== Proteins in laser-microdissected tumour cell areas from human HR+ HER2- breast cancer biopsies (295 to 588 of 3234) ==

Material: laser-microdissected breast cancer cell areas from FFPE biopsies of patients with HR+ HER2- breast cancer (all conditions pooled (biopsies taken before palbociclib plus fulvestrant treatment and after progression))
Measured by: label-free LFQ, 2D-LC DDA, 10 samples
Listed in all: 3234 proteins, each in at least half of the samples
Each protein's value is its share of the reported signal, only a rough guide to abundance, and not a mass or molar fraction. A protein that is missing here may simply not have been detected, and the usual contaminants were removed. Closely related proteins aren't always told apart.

WD repeat-containing protein 1 (WDR1); 0.051%
Fumarate hydratase, mitochondrial (FH); 0.05%
Kinectin (KTN1); 0.05%
Small ribosomal subunit protein uS11 (RPS14); 0.05%
Large ribosomal subunit protein uL23 (RPL23A); 0.05%
Puromycin-sensitive aminopeptidase (NPEPPS); 0.05%
Creatine kinase U-type, mitochondrial (CKMT1A); 0.05%
RuvB-like 1 (RUVBL1); 0.05%
Large ribosomal subunit protein uL2 (RPL8); 0.049%
Septin-2 (SEPTIN2); 0.049%
Transmembrane emp24 domain-containing protein 10 (TMED10); 0.049%
Coatomer subunit gamma-1 (COPG1); 0.049%
Fibulin-1 (FBLN1); 0.048%
Septin-9 (SEPTIN9); 0.048%
Small ribosomal subunit protein uS13 (RPS18); 0.048%
Large ribosomal subunit protein uL16 (RPL10); 0.048%
Tumor protein D52 (TPD52); 0.048%
Clusterin (CLU); 0.048%
Cellular retinoic acid-binding protein 2 (CRABP2); 0.048%
Trifunctional enzyme subunit beta, mitochondrial (HADHB); 0.048%
RNA-binding motif protein, X chromosome (RBMX/RBMXL1); 0.047%
Aspartate aminotransferase, mitochondrial (GOT2); 0.047%
Serine/threonine-protein phosphatase PP1-beta catalytic subunit (PPP1CB); 0.047%
Catenin alpha-1 (CTNNA1); 0.047%
THO complex subunit 4 (ALYREF); 0.046%
Glutathione S-transferase P (GSTP1); 0.046%
ATP-citrate synthase (ACLY); 0.046%
Calpain-1 catalytic subunit (CAPN1); 0.046%
Myoferlin (MYOF); 0.046%
Large ribosomal subunit protein eL24 (RPL24); 0.046%
Serine/threonine-protein phosphatase 2A 65 kDa regulatory subunit A alpha isoform (PPP2R1A); 0.045%
Cytosolic non-specific dipeptidase (CNDP2); 0.045%
Rab GDP dissociation inhibitor alpha (GDI1); 0.045%
Heterogeneous nuclear ribonucleoprotein Q (SYNCRIP); 0.045%
Ezrin (EZR); 0.045%
Flavin reductase (NADPH) (BLVRB); 0.044%
Large ribosomal subunit protein uL15 (RPL27A); 0.044%
Ribonuclease inhibitor (RNH1); 0.044%
T-complex protein 1 subunit alpha (TCP1); 0.044%
Aspartate--tRNA ligase, cytoplasmic (DARS1); 0.044%
Macrophage-capping protein (CAPG); 0.044%
Copine-3 (CPNE3); 0.044%
LIM and SH3 domain protein 1 (LASP1); 0.044%
Small nuclear ribonucleoprotein Sm D1 (SNRPD1); 0.044%
Small ribosomal subunit protein eS10 (RPS10/RPS10P5); 0.043%
Tubulin beta-8 chain (TUBB8); 0.043%
EMILIN-1 (EMILIN1); 0.043%
Coatomer subunit beta' (COPB2); 0.043%
Actin-related protein 2/3 complex subunit 4 (ARPC4); 0.043%
Histone H1.0 (H1-0); 0.042%
Serine/arginine-rich splicing factor 1 (SRSF1); 0.042%
Vacuolar protein sorting-associated protein 35 (VPS35); 0.042%
RNA-splicing ligase RtcB homolog (RTCB); 0.042%
F-actin-capping protein subunit alpha-1 (CAPZA1); 0.041%
Small ribosomal subunit protein eS25 (RPS25); 0.041%
Peroxisomal multifunctional enzyme type 2 (HSD17B4); 0.041%
RNA-binding protein FUS (FUS); 0.041%
T-complex protein 1 subunit epsilon (CCT5); 0.041%
Inter-alpha-trypsin inhibitor heavy chain H1 (ITIH1); 0.041%
Reticulon-4 (RTN4); 0.041%
Myosin-10 (MYH10); 0.04%
Large ribosomal subunit protein P1 (RPLP1); 0.04%
Calpain small subunit 1 (CAPNS1); 0.04%
Small ribosomal subunit protein eS12 (RPS12); 0.04%
Nucleosome assembly protein 1-like 1 (NAP1L1); 0.04%
Cysteine and glycine-rich protein 1 (CSRP1); 0.04%
ATP-dependent RNA helicase DDX3X (DDX3X/DDX3Y); 0.04%
Very-long-chain (3R)-3-hydroxyacyl-CoA dehydratase 3 (HACD3); 0.04%
T-complex protein 1 subunit eta (CCT7); 0.04%
Bifunctional glutamate/proline--tRNA ligase (EPRS1); 0.039%
Complement component 1 Q subcomponent-binding protein, mitochondrial (C1QBP); 0.039%
Cathepsin B (CTSB); 0.039%
Large ribosomal subunit protein uL18 (RPL5); 0.039%
Adenylate kinase 2, mitochondrial (AK2); 0.039%
AP-2 complex subunit beta (AP2B1); 0.039%
Isocitrate dehydrogenase [NAD] subunit gamma, mitochondrial (IDH3G); 0.039%
GTP-binding nuclear protein Ran (RAN); 0.039%
Ubiquitin-conjugating enzyme E2 N (UBE2N/UBE2NL); 0.039%
Carbonic anhydrase 2 (CA2); 0.039%
Chromobox protein homolog 3 (CBX3); 0.039%
Signal transducer and activator of transcription 1-alpha/beta (STAT1); 0.039%
Alpha-1-antichymotrypsin (SERPINA3); 0.039%
Collagen alpha-1(III) chain (COL3A1); 0.038%
Nascent polypeptide-associated complex subunit alpha, muscle-specific form (NACA); 0.038%
Isoleucine--tRNA ligase, mitochondrial (IARS2); 0.038%
Omega-amidase NIT2 (NIT2); 0.038%
Src substrate cortactin (CTTN); 0.038%
Collagen alpha-2(IV) chain (COL4A2); 0.038%
ADP-ribosylation factor 4 (ARF4); 0.038%
Phosphoglycerate mutase 1 (PGAM1); 0.038%
Eukaryotic translation initiation factor 4 gamma 1 (EIF4G1); 0.038%
ATP-dependent RNA helicase DDX1 (DDX1); 0.038%
Isocitrate dehydrogenase [NADP] cytoplasmic (IDH1); 0.037%
Catalase (CAT); 0.037%
26S proteasome non-ATPase regulatory subunit 2 (PSMD2); 0.037%
Isoleucine--tRNA ligase, cytoplasmic (IARS1); 0.037%
NADH-cytochrome b5 reductase 1 (CYB5R1); 0.037%
Probable ATP-dependent RNA helicase DDX5 (DDX5); 0.037%
ATP synthase peripheral stalk subunit OSCP, mitochondrial (ATP5PO); 0.037%
Alpha-soluble NSF attachment protein (NAPA); 0.037%
Small ribosomal subunit protein uS7 (RPS5); 0.037%
Small ribosomal subunit protein eS19 (RPS19); 0.037%
Glutamine--tRNA ligase (QARS1); 0.037%
Splicing factor 3B subunit 3 (SF3B3); 0.037%
Proliferation-associated protein 2G4 (PA2G4); 0.036%
Protein ERGIC-53 (LMAN1); 0.036%
Small ribosomal subunit protein eS17 (RPS17); 0.036%
2,4-dienoyl-CoA reductase [(3E)-enoyl-CoA-producing], mitochondrial (DECR1); 0.036%
Actin-related protein 2/3 complex subunit 2 (ARPC2); 0.036%
4-trimethylaminobutyraldehyde dehydrogenase (ALDH9A1); 0.036%
DNA repair nuclease/redox regulator APEX1 (APEX1); 0.035%
Enoyl-CoA hydratase, mitochondrial (ECHS1); 0.035%
L-xylulose reductase (DCXR); 0.035%
Asporin (ASPN); 0.035%
rRNA 2'-O-methyltransferase fibrillarin (FBL); 0.035%
Exportin-1 (XPO1); 0.035%
Electron transfer flavoprotein subunit alpha, mitochondrial (ETFA); 0.035%
Aldehyde dehydrogenase, mitochondrial (ALDH2); 0.035%
14-3-3 protein theta (YWHAQ); 0.035%
Succinate--CoA ligase [GDP-forming] subunit beta, mitochondrial (SUCLG2); 0.035%
C-1-tetrahydrofolate synthase, cytoplasmic (MTHFD1); 0.035%
Thrombospondin-1 (THBS1); 0.035%
Actin-related protein 2 (ACTR2); 0.035%
Poly(rC)-binding protein 2 (PCBP2); 0.035%
ELAV-like protein 1 (ELAVL1); 0.035%
Eukaryotic translation initiation factor 3 subunit A (EIF3A); 0.034%
F-actin-capping protein subunit beta (CAPZB); 0.034%
Coatomer subunit delta (ARCN1); 0.034%
Galectin-3 (LGALS3); 0.034%
Dihydrolipoyllysine-residue succinyltransferase component of 2-oxoglutarate dehydrogenase complex, mitochondrial (DLST); 0.034%
Serine hydroxymethyltransferase, mitochondrial (SHMT2); 0.034%
Hsc70-interacting protein (ST13/ST13P5/ST13P4); 0.034%
Lamina-associated polypeptide 2, isoform alpha (TMPO); 0.034%
Large ribosomal subunit protein uL5 (RPL11); 0.034%
Heterogeneous nuclear ribonucleoprotein U-like protein 2 (HNRNPUL2); 0.034%
Very long-chain specific acyl-CoA dehydrogenase, mitochondrial (ACADVL); 0.034%
Large ribosomal subunit protein eL30 (RPL30); 0.034%
ATP-dependent RNA helicase DHX15 (DHX15); 0.033%
Membrane-associated progesterone receptor component 1 (PGRMC1); 0.033%
NADH-cytochrome b5 reductase 3 (CYB5R3); 0.033%
Proteasome activator complex subunit 2 (PSME2); 0.033%
Transaldolase (TALDO1); 0.033%
Rho GTPase-activating protein 1 (ARHGAP1); 0.033%
Carbonyl reductase [NADPH] 1 (CBR1); 0.033%
Aminopeptidase B (RNPEP); 0.033%
Far upstream element-binding protein 1 (FUBP1); 0.033%
Ras-related protein Rab-5C (RAB5C); 0.033%
Splicing factor 3B subunit 1 (SF3B1); 0.033%
Protein S100-A6 (S100A6); 0.033%
Protein S100-A9 (S100A9); 0.033%
Catenin delta-1 (CTNND1); 0.032%
Large ribosomal subunit protein eL15 (RPL15); 0.032%
Acidic leucine-rich nuclear phosphoprotein 32 family member A (ANP32A); 0.032%
Large ribosomal subunit protein eL14 (RPL14); 0.032%
Tumor protein D54 (TPD52L2); 0.032%
Large ribosomal subunit protein eL21 (RPL21); 0.031%
Aldo-keto reductase family 1 member A1 (AKR1A1); 0.031%
Protein LYRIC (MTDH); 0.031%
Laminin subunit gamma-1 (LAMC1); 0.031%
Solute carrier family 25 member 3 (SLC25A3); 0.031%
Large ribosomal subunit protein eL22 (RPL22); 0.031%
Delta(3,5)-Delta(2,4)-dienoyl-CoA isomerase, mitochondrial (ECH1); 0.031%
Small ribosomal subunit protein eS26 (RPS26/RPS26P11); 0.03%
Lactoylglutathione lyase (GLO1); 0.03%
Immunoglobulin heavy constant gamma 4 (IGHG4); 0.03%
Acid ceramidase (ASAH1); 0.03%
Lupus La protein (SSB); 0.03%
Heterogeneous nuclear ribonucleoprotein H3 (HNRNPH3); 0.03%
Dihydropyrimidinase-related protein 3 (DPYSL3); 0.03%
Guanine nucleotide-binding protein G(i) subunit alpha-2 (GNAI2); 0.03%
Protein-glutamine gamma-glutamyltransferase 2 (TGM2); 0.03%
Electron transfer flavoprotein subunit beta (ETFB); 0.029%
Sorbitol dehydrogenase (SORD); 0.029%
Perilipin-3 (PLIN3); 0.029%
Double-stranded RNA-specific adenosine deaminase (ADAR); 0.029%
Arginine--tRNA ligase, cytoplasmic (RARS1); 0.029%
Glutathione S-transferase kappa 1 (GSTK1); 0.029%
Ubiquitin carboxyl-terminal hydrolase 5 (USP5); 0.029%
Cytochrome c1, heme protein, mitochondrial (CYC1); 0.029%
Annexin A7 (ANXA7); 0.029%
Hydroxyacyl-coenzyme A dehydrogenase, mitochondrial (HADH); 0.029%
HLA class II histocompatibility antigen, DR alpha chain (HLA-DRA); 0.029%
U5 small nuclear ribonucleoprotein 200 kDa helicase (SNRNP200); 0.029%
Leucine-rich repeat-containing protein 59 (LRRC59); 0.029%
Protein scribble homolog (SCRIB); 0.029%
Anterior gradient protein 3 (AGR3); 0.029%
26S proteasome regulatory subunit 6B (PSMC4); 0.028%
Eukaryotic translation initiation factor 4H (EIF4H); 0.028%
Y-box-binding protein 1 (YBX1); 0.028%
Cytochrome c oxidase subunit 4 isoform 1, mitochondrial (COX4I1); 0.028%
Dihydropyrimidinase-related protein 2 (DPYSL2); 0.028%
Glycerol-3-phosphate dehydrogenase, mitochondrial (GPD2); 0.028%
AP-2 complex subunit alpha-1 (AP2A1); 0.028%
Programmed cell death protein 6 (PDCD6); 0.028%
Ras-related C3 botulinum toxin substrate 1 (RAC1/RAC3); 0.028%
Obg-like ATPase 1 (OLA1); 0.028%
Heterogeneous nuclear ribonucleoprotein A0 (HNRNPA0); 0.028%
GPI-anchor transamidase component GPAA1 (GPAA1); 0.027%
Apoptosis-inducing factor 1, mitochondrial (AIFM1); 0.027%
Sulfide:quinone oxidoreductase, mitochondrial (SQOR); 0.027%
Protein S100-A4 (S100A4); 0.027%
Cytochrome b-c1 complex subunit Rieske, mitochondrial (UQCRFS1/UQCRFS1P1); 0.027%
Acetyl-CoA acetyltransferase, mitochondrial (ACAT1); 0.027%
Glucose-6-phosphate 1-dehydrogenase (G6PD); 0.027%
Eukaryotic initiation factor 4A-III (EIF4A3); 0.027%
Lysosomal alpha-glucosidase (GAA); 0.027%
Annexin A11 (ANXA11); 0.027%
Ras GTPase-activating protein-binding protein 1 (G3BP1); 0.027%
Vitronectin (VTN); 0.027%
Eukaryotic translation initiation factor 2 subunit 3 (EIF2S3/EIF2S3B); 0.027%
Collagen alpha-1(IV) chain (COL4A1); 0.027%
Actin-related protein 2/3 complex subunit 3 (ARPC3); 0.027%
Succinate dehydrogenase [ubiquinone] flavoprotein subunit, mitochondrial (SDHA); 0.027%
Transmembrane emp24 domain-containing protein 9 (TMED9); 0.027%
NADH-ubiquinone oxidoreductase 75 kDa subunit, mitochondrial (NDUFS1); 0.027%
Adipocyte plasma membrane-associated protein (APMAP); 0.026%
Poly(U)-binding-splicing factor PUF60 (PUF60); 0.026%
Transforming protein RhoA (RHOA); 0.026%
Large ribosomal subunit protein eL31 (RPL31); 0.026%
Pre-mRNA-processing-splicing factor 8 (PRPF8); 0.026%
KH domain-containing, RNA-binding, signal transduction-associated protein 1 (KHDRBS1); 0.026%
Stalled ribosome sensor GCN1 (GCN1); 0.026%
Ubiquitin-conjugating enzyme E2 variant 2 (UBE2V2); 0.026%
Tropomyosin alpha-1 chain (TPM1); 0.026%
Heterochromatin protein 1-binding protein 3 (HP1BP3); 0.026%
Glutathione reductase, mitochondrial (GSR); 0.026%
Peroxiredoxin-4 (PRDX4); 0.025%
Proteasome subunit alpha type-1 (PSMA1); 0.025%
Small nuclear ribonucleoprotein Sm D3 (SNRPD3); 0.025%
116 kDa U5 small nuclear ribonucleoprotein component (EFTUD2); 0.025%
Proteasome subunit alpha type-7 (PSMA7); 0.025%
Heterogeneous nuclear ribonucleoprotein U-like protein 1 (HNRNPUL1); 0.025%
ATP synthase F(1) complex subunit gamma, mitochondrial (ATP5F1C); 0.025%
Methylcrotonoyl-CoA carboxylase beta chain, mitochondrial (MCCC2); 0.025%
Thioredoxin domain-containing protein 5 (TXNDC5); 0.025%
Immunoglobulin heavy constant gamma 3 (IGHG3); 0.025%
Proteasome subunit beta type-1 (PSMB1); 0.025%
RNA-binding protein 14 (RBM14); 0.025%
DNA damage-binding protein 1 (DDB1); 0.025%
Vesicle-fusing ATPase (NSF); 0.025%
Delta-1-pyrroline-5-carboxylate synthase (ALDH18A1); 0.025%
Vesicular integral-membrane protein VIP36 (LMAN2); 0.025%
Cytochrome b5 (CYB5A); 0.025%
Short/branched chain specific acyl-CoA dehydrogenase, mitochondrial (ACADSB); 0.024%
Large ribosomal subunit protein uL13 (RPL13A/RPL13AP3); 0.024%
Eukaryotic translation initiation factor 3 subunit B (EIF3B); 0.024%
Leukotriene A-4 hydrolase (LTA4H); 0.024%
NAD(P) transhydrogenase, mitochondrial (NNT); 0.024%
U6 snRNA-associated Sm-like protein LSm4 (LSM4); 0.024%
Coatomer subunit epsilon (COPE); 0.024%
Vesicle-trafficking protein SEC22b (SEC22B); 0.024%
26S proteasome regulatory subunit 10B (PSMC6); 0.024%
26S proteasome non-ATPase regulatory subunit 11 (PSMD11); 0.024%
Leucine--tRNA ligase, cytoplasmic (LARS1); 0.024%
Synaptic vesicle membrane protein VAT-1 homolog (VAT1); 0.024%
Valine--tRNA ligase (VARS1); 0.024%
Small ribosomal subunit protein eS24 (RPS24); 0.024%
UTP--glucose-1-phosphate uridylyltransferase (UGP2); 0.024%
Elongation factor 1-beta (EEF1B2); 0.024%
RNA-binding protein Raly (RALY); 0.024%
Alpha-2-macroglobulin (A2M); 0.024%
Calumenin (CALU); 0.024%
Proteasome subunit alpha type-5 (PSMA5); 0.024%
Large ribosomal subunit protein eL27 (RPL27); 0.024%
Eukaryotic translation initiation factor 2 subunit 1 (EIF2S1); 0.024%
ADP/ATP translocase 2 (SLC25A5); 0.024%
Kinesin-1 heavy chain (KIF5B); 0.024%
14-3-3 protein gamma (YWHAG); 0.024%
Serine/arginine-rich splicing factor 6 (SRSF6); 0.024%
26S proteasome regulatory subunit 7 (PSMC2); 0.024%
General vesicular transport factor p115 (USO1); 0.024%
Small ribosomal subunit protein uS17 (RPS11); 0.024%
Ras-related protein Rab-14 (RAB14); 0.023%
Cystatin-B (CSTB); 0.023%
sn-1-specific diacylglycerol lipase ABHD11 (ABHD11); 0.023%
Constitutive coactivator of PPAR-gamma-like protein 1 (FAM120A); 0.023%
CYFIP-related Rac1 interactor B (CYRIB); 0.023%
Large ribosomal subunit protein eL36 (RPL36); 0.023%
Tripeptidyl-peptidase 1 (TPP1); 0.023%
Dihydrolipoyl dehydrogenase, mitochondrial (DLD); 0.023%
N-acetylneuraminate-9-phosphate synthase (NANS); 0.023%
Asparagine--tRNA ligase, cytoplasmic (NARS1); 0.023%
6-phosphogluconolactonase (PGLS); 0.023%
Superoxide dismutase [Cu-Zn] (SOD1); 0.023%
UV excision repair protein RAD23 homolog B (RAD23B); 0.023%
Eukaryotic translation initiation factor 3 subunit F (EIF3F); 0.023%
Protein transport protein Sec31A (SEC31A); 0.023%
Unconventional myosin-VI (MYO6); 0.023%
Complement factor B (CFB); 0.023%
Large ribosomal subunit protein uL6 (RPL9); 0.023%
Pyruvate dehydrogenase E1 component subunit beta, mitochondrial (PDHB); 0.023%
START domain-containing protein 10 (STARD10); 0.023%
RNA-binding protein 39 (RBM39); 0.023%
Lipopolysaccharide-responsive and beige-like anchor protein (LRBA); 0.023%